Title: Homo sapiens CMTM3 CKLF-like MARVEL transmembrane domain-containing protein 3

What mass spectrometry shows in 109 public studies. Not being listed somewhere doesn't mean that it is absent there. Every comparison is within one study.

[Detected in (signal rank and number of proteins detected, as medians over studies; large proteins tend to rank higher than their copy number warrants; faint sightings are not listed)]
  platelets	#610 of 3800 (2 studies)
  microglia	#1400 of 7200 (1 study)
  thoracic aorta	#1600 of 6800 (1 study)
  differentiated neural progenitor cells	#1900 of 5900 (1 study)
  iPSC-derived macrophages	#2400 of 9100 (1 study)
  T cells	#1800 of 4600 (2 studies, 1000 to 2500)
  CD8+ CAR-T cells	#2300 of 6400 (1 study)
  telencephalic organoids	#2200 of 5900 (1 study)
  THP-1 macrophages	#2400 of 5500 (2 studies, 1700 to 3200)
  iPSC-derived astrocytes (Homo sapiens with JC polyomavirus)	#2900 of 7600 (1 study)
  HUVEC	#3100 of 8900 (2 studies, 3100 to 3200)
  iPSC-derived microglia	#2400 of 5000 (2 studies, 780 to 3900)
  CD4+ T cells	#3000 of 7700 (2 studies, 1300 to 4700)
  iPSC-derived astrocytes	#2900 of 6900 (2 studies, 1200 to 4600)
  A2780 cells	#3100 of 7600 (2 studies, 1400 to 4800)
  iPSC-derived cardioids	#2500 of 4600 (1 study)
  peripheral blood mononuclear cells	#2900 of 5900 (1 study)
  blood	#2300 of 3400 (1 study)
  lung endothelial cells	#3600 of 8500 (1 study)
  LGG275 astrocytoma cells	#2800 of 5300 (1 study)
  NCI-H2030 cells	#3100 of 6200 (1 study)
  liver endothelial cells	#3800 of 8400 (1 study)
  pancreatic stroma	#3000 of 5300 (1 study)
  Jurkat cells	#3700 of 7900 (4 studies, 2900 to 5100)
  cardiac endothelial cells	#3800 of 8400 (1 study)
  proximal tubular epithelial cells	#3300 of 6400 (1 study)
  carotid atherosclerotic plaque	#2800 of 4400 (1 study)
  embryonic stem cells	#3900 of 8400 (2 studies, 3600 to 4200)
  SH-SY5Y cells	#3900 of 8400 (2 studies, 3300 to 4500)
  kidney endothelial cells	#4000 of 8500 (1 study)
  melanoma cells	#3700 of 7400 (1 study)
  brain endothelial cells	#4000 of 8500 (1 study)
  HFFF2 cells	#3500 of 6700 (1 study)
  HepG2 cells	#4000 of 8200 (7 studies, 2700 to 5100)
  T2 cells	#3000 of 4700 (1 study)
  K562 cells	#4000 of 7900 (2 studies, 3100 to 4800)
  HEK293 cells	#4000 of 7900 (6 studies, 3400 to 5000)
  HAP1 cells	#4000 of 7400 (2 studies, 2800 to 5200)
  aortic endothelial cells	#4300 of 8600 (1 study)
  liver metastasis	#4000 of 7000 (1 study)
  metastatic pancreatic ductal adenocarcinoma tumor	#4000 of 7000 (1 study)
  blood outgrowth endothelial cells	#4300 of 8300 (1 study)
  CD4+ CAR-T cells	#3400 of 5100 (1 study)
  SUM159PT cells	#3600 of 5500 (1 study)
  endothelial colony forming cells	#4400 of 8300 (1 study)
  A549-ACE2 cells (Homo sapiens with Severe acute respiratory syndrome coronavirus 2)	#3900 of 6300 (1 study)
  GSC456 glioblastoma stem cells	#4200 of 7000 (1 study)
  T-ALL cells	#4400 of 7500 (1 study)
  kidney tubular epithelial cells	#4900 of 9200 (1 study)
  A549-ACE2 cells	#4100 of 6300 (1 study)
  SK-MEL-147 cells	#4700 of 8000 (1 study)
  A673 cells	#4200 of 6300 (1 study)
  iPSC-derived neural cells	#4800 of 8300 (1 study)
  HFFF2 cells (Homo sapiens with Human betaherpesvirus 5)	#4300 of 6800 (1 study)
  monocyte-derived macrophages	#4000 of 5800 (1 study)
  PSN1 cells	#5000 of 8900 (1 study)
  N/TERT-1 keratinocytes	#4400 of 6900 (1 study)
  leukemic stem/progenitor cells	#4700 of 7800 (1 study)
  A549 cells	#5000 of 8100 (5 studies, 1300 to 6500)
  pancreatic tumor	#4900 of 7600 (1 study)
  RKO cells	#4900 of 7400 (1 study)
  LPS141 cells	#4600 of 6600 (1 study)
  iPSC-derived cardiomyocytes	#5900 of 11000 (1 study)
  lymphoma cell lines	#5400 of 9100 (1 study)
  mobilized peripheral blood CD34+ cells	#5200 of 8300 (1 study)
  T-REx-293 cells	#5900 of 8900 (1 study)
  HT-1080 cells	#6000 of 8900 (1 study)
  induced pluripotent stem cells	#6700 of 9600 (1 study)

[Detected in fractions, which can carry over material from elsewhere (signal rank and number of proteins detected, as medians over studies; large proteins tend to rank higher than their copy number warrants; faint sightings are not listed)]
  IMR-90 cells, soluble fraction	#740 of 7100 (1 study)
  MOLM-14 cells, extracellular vesicles	#800 of 2800 (1 study)
  Jurkat cells, extracellular vesicles	#960 of 3600 (1 study)
  SK-N-AS cells, plasma membrane	#1200 of 4400 (1 study)

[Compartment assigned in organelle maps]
  ribosome (UniProt gives membrane)	SGBS adipocytes

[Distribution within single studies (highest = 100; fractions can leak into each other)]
  pleura cancer cell lines 100, central nervous system cancer cell lines 45, soft tissue cancer cell lines 41, skin cancer cell lines 35, down to liver cancer cell lines 29
  BT-549 cells 100, HCC1187 cells 48, HCC1569 cells 41, HCC1937 cells 38, down to SK-BR-3 cells 6
  MDA-MB-157 cells 100, SUM149PT cells 58, BT-20 cells 27, HCC1143 cells 25, down to T47D cells 5
  RPMI-7951 cells 100, SK-MEL-1 cells 95, SK-MEL-3 cells 69, G-361 cells 58, down to SH-4 cells 33
  COG-LL-355h cells 100, HPB-ALL cells 94, COG-LL-394h cells 86, TALL-104 cells 81, down to LC4-1 cells 6
  Jurkat cells 100, SK-N-AS cells 86, CAL-33 cells 32, HEK293T cells 14
  astrocytes 100, GIN8 cells 68
  GIN8 cells membranes 100, astrocytes membranes 94, GIN28 cells membranes 33
  fractions of neural stem cells: nucleus 100, whole 51, cytosol 43

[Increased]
  human ASC/TERT1 adipose-derived mesenchymal stem cells carrying an empty vector | osteogenic induction for 14 days vs growth medium (day 0), mock control cells | 1.6x (n=3)
  washed human blood platelets incubated in platelet-rich plasma | TL12-186 (3 µM, 20 h) vs DMSO | 1.4x (n=3)
  embryoid bodies differentiated from human HS980 embryonic stem cells vs human HS980 embryonic stem cells | embryoid body differentiation vs undifferentiated stem cells | 1.9x (n=3)
  human GSC456 glioblastoma stem cells | YRDC knockdown vs control knockdown, both in high threonine medium | 1.6x (n=4)
  human HCC827 lung adenocarcinoma cells | gefitinib-resistant HCC827/GR vs parental HCC827 | 2.7x (n=3)
  human HCT-116 colon cancer cells | CB039 (24 h) vs DMSO | 2.8x (n=4)
  human HCT-116 colon cancer cells | CB093 (24 h) vs DMSO | 3.1x (n=4)
  human HEK293 cells | ATP5F1B knockout vs wild type | 1.8x (n=3)
  human HEK293T cells | DMAC1 knockout vs wild type | 1.8x (n=3)
  human HEK293T cells | NDUFA8 knockout vs wild type | 1.5x (n=3)
  human Huh7 hepatoma cells | 1 mM FAC vs untreated | 1.7x (n=4)
  human Huh7 hepatoma cells | 10 mM FAC vs untreated | 1.8x (n=4)
  human induced pluripotent stem cells differentiated into keratinocytes in culture | day 17 of differentiation vs day 0 | 6.4x (n=5)
  human K029A melanoma cells | chronic BRAF-inhibitor resistant vs parental, both DMSO-treated | 2.8x (n=3)
  lysosomes isolated by Lyso-IP from human K562 CRISPRi cells (total lysosomal extract) | MYLIP knockdown vs non-targeting control | 1.3x (n=3)
  human KASUMI-2 acute lymphoblastic leukemia cells | triciribine (24 h) vs DMSO (24 h) | 1.4x (n=4)
  immortalized human KM155C25 skeletal muscle satellite cells | differentiation day 4 (96 h) vs proliferating myoblasts (day -1) | 1.3x (n=3)
  in vitro differentiated human SGBS adipocytes | 10 µM TBBPA vs DMSO (8 days) | 2.3x (n=4)
  human pluripotent stem cells differentiating into cerebral organoids | 8 days vs 0 min of differentiation | 1.7x (n=4)
  human U1 promonocytic cells latently infected with HIV-1 | prostratin vs untreated | 1.5x (n=3)
  human U1 promonocytic cells latently infected with HIV-1 | DON plus prostratin vs untreated | 1.5x (n=3)

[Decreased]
  NP-40-soluble fraction of human IMR90 lung fibroblasts | replicative senescent vs proliferative | 1.5x (n=4)
  proliferative early-passage human IMR90 lung fibroblasts | Inflachromene (5 days) vs untreated | 2.1x (n=3)
  human K562 chronic myeloid leukemia cells and their imatinib-resistant derivative ImR | imatinib-resistant ImR vs parental K562, both drug-free | 1.4x (n=4)
  early-stage non-small cell lung cancer tumours | large cell neuroendocrine carcinoma vs adenocarcinoma | 1.5x (n=10)
  human RD-ES Ewing sarcoma cells with doxycycline-inducible EWSR1-FLI1 shRNA | doxycycline-induced EWSR1-FLI1 knockdown vs untreated | 2.4x (n=3)
  human RPE1 cells arrested in G1 with palbociclib | palbociclib alone (enlarged) vs palbociclib plus Torin1 for 6 days | 2x (n=3)
  human RPE1 cells arrested in G1 with palbociclib | enlarged cells vs contact-inhibited cells, both in palbociclib for 6 days | 2.6x (n=3)
  in vitro differentiated human SGBS adipocytes | 10 µM TBBPS vs DMSO (4 days) | 1.5x (n=4)

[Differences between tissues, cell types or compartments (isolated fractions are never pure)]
  Homo sapiens | blood outgrowth endothelial cells vs umbilical vein endothelial cells, both untreated | 1.7x lower (n=3)
  Homo sapiens CD4+ T cells | membrane/organelle fraction vs cytosol, resting cells | 4.6x higher (n=3)
  Homo sapiens | immortalized HCMEC/D3 cells vs primary HBMVEC | 13x lower (n=3)
  human neural stem cells | nucleus vs whole cell input | 1.7x higher (n=4)
  human neural stem cells | nucleus vs cytosol | 2.2x higher (n=4)

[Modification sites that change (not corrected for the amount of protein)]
  S91 phosphorylation (B3KQJ8): human RPE-1 retinal pigment epithelial cells | kinase-dead DYRK1A(K188R)-SFB vs wild-type DYRK1A-SFB overexpression | 2.1x lower (n=4)
  T172 phosphorylation (Q96MX0): human PANC-1 pancreatic carcinoma cells | vvDD-IL2 vaccinia virus infection vs mock | 1.4x lower (n=4)